# gyg-1 (Glycogenin-1), Caenorhabditis elegans [H2KYQ5]

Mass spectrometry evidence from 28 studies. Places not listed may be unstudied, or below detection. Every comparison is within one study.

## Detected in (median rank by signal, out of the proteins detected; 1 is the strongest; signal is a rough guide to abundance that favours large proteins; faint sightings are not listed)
• young adult	rank 580 of 4900 (3 studies, 570 to 3400)
• whole organism	rank 520 of 3800 (7 studies, 190 to 1300)
• L4 larva	rank 660 of 3800 (2 studies, 650 to 680)
• whole body	rank 820 of 5100 (9 studies, middle half 730 to 890)
• adult worm	rank 550 of 2100 (1 study)
• whole worm	rank 570 of 1400 (1 study)
• dauer larva	rank 900 of 3100 (1 study)
• whole animal	rank 1200 of 4700 (4 studies, 710 to 1400)
• larva	rank 1000 of 3300 (1 study)

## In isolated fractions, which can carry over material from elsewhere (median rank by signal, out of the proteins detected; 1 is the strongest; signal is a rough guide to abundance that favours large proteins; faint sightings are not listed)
• whole-animal lysate, soluble fraction	rank 230 of 4000 (1 study)
• whole animal, insoluble fraction	rank 370 of 3900 (1 study)
• whole animal, polysomes	rank 330 of 2900 (1 study)
• L4 larva, mitochondria	rank 510 of 5900 (1 study)

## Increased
• insoluble fraction of lysate from non-synchronized hsp-17 deletion Caenorhabditis elegans heated at 37 °C; added Sip1 vs no added chaperone: 3.5-fold (n=4)
• whole adult C. elegans worms; daf-2(e1370) vs wild type, both at day 15 of adulthood: 2.8-fold (n=4)

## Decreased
• single whole adult Caenorhabditis elegans worms; adult day 10 vs adult day 1: 1.5-fold (n=10)

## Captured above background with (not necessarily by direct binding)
• antiserum co-immunoprecipitations from lysate of mixed-stage Caenorhabditis elegans worms; Sip1 pull-down vs pre-immune serum control, at 37 °C: 6.7-fold (n=3)